# ZTA1 (Probable quinone oxidoreductase) in Saccharomyces cerevisiae

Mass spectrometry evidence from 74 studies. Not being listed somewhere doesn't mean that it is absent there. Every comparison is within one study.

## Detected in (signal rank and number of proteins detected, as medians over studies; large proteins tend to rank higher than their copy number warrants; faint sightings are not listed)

• meiotic cells | no. 560 of 2600 (1 study)
• colonies | no. 780 of 2500 (1 study)
• cultured cells | no. 1200 of 3300 (65 studies, middle half 780 to 1400)

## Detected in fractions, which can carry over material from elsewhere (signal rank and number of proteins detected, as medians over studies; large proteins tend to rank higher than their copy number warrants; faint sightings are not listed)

• cultured cells, crude membranes | no. 670 of 3500 (1 study)

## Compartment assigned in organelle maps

• cytosol | yeast cells

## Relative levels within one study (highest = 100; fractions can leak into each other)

• fractions of cultured cells: crude membranes 100, whole 57, ER membranes, Rtn1 immunoisolation 29, carbonate-washed membranes 21
• fractions of cultured cells: 30 kDa filter retentate 100, 50 kDa filter retentate 61, 100 kDa filter retentate 36

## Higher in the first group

• wild-type Saccharomyces cerevisiae cells grown in SCD medium; tunicamycin (4 h) vs untreated: 3.3× (n=4)
• wild-type Saccharomyces cerevisiae cells grown in SCD medium; rpn4 deletion vs wild type, both untreated: 2× (n=4)
• wild-type Saccharomyces cerevisiae cells grown in SCD medium; tunicamycin (4 h) vs untreated, in rpn4 deletion cells: 2× (n=4)
• soluble fraction of Saccharomyces cerevisiae cultures; 37 °C for 30 min then recovery at 25 °C vs 25 °C: 1.8× (n=3)
• Saccharomyces cerevisiae cells grown in synthetic complete glucose medium; ups1Δ vs wild type: 1.8× (n=4)
• ymr1∆ inp53∆ mutant Saccharomyces cerevisiae cells; tryptophan-lacking vs tryptophan-containing medium, both in hydroxyurea: 3× (n=3)
• Saccharomyces cerevisiae BY4741 cells; 2 h glycerol at 37°C vs glucose, wild type: 1.7× (n=4)
• clarified lysate of Saccharomyces cerevisiae BY4742 cells from log-phase culture; desiccated and rehydrated soluble fraction vs total lysate: 1.6× (n=3)
• whole-cell homogenate of Saccharomyces cerevisiae (strain SSY122) cells grown in SCD medium; 2 ug/ml tunicamycin (3 h) vs untreated: 1.7× (n=3)
• Saccharomyces cerevisiae cells; ethanol vs glucose as carbon source, wild type: 4.7× (n=4)

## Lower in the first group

• Saccharomyces cerevisiae chemostat cultures at dilution rate 0.2 per hour; nitrogen limitation (C/N 30) vs carbon limitation: 3.5× (n=2)
• Saccharomyces cerevisiae chemostat cultures at dilution rate 0.2 per hour; nitrogen limitation (C/N 50) vs carbon limitation: 3.5× (n=2)
• Saccharomyces cerevisiae chemostat cultures at dilution rate 0.2 per hour; nitrogen limitation (C/N 115) vs carbon limitation: 3.7× (n=2)
• Saccharomyces cerevisiae cells; 2 h recovery vs YPE growth, wild type: 1.6× (n=3)
• Saccharomyces cerevisiae W303-derived yeast cells; atg13 deletion vs wild type, both under nitrogen starvation: 1.7× (n=3)
• Saccharomyces cerevisiae W303-derived yeast cells; atg13 pho81 double deletion vs wild type, both under nitrogen starvation: 2.1× (n=3)
• mitochondria isolated from Saccharomyces cerevisiae YPH499 cells; 37 °C vs 23 °C in wild type: 2.6× (n=4)

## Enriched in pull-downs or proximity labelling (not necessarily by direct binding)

• anti-HA pull-downs from Saccharomyces cerevisiae cell lysates; HA-PUB1 mutant N pull-down vs background control pull-down: 2.8× (n=5)
• anti-ALFA pull-downs from Saccharomyces cerevisiae cells; ALFA-tagged Lcb1 lacking transmembrane helix 1 pull-down vs untagged control pull-down: 2.1× (n=3)
• anti-FLAG pull-downs from lysed mitochondria of Saccharomyces cerevisiae; Phb2-FLAG pull-down vs untagged wild-type control, LDS elution: 4.4× (n=3)
• streptavidin pull-downs of biotinylated proteins from isolated mitochondria of Saccharomyces cerevisiae; intermembrane space APEX vs no APEX, wild type: quantified only in WT IMS-APEX (n=4)

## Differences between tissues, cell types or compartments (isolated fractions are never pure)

• Saccharomyces cerevisiae cells expressing Elo3 bait grown in SCD complete medium; Elo3-isolated ER membranes vs whole cell lysate: 2.2× lower (n=3)
• Saccharomyces cerevisiae cells expressing Rtn1 bait grown in SCD complete medium; Rtn1-isolated ER membranes vs whole cell lysate: 2.2× lower (n=3)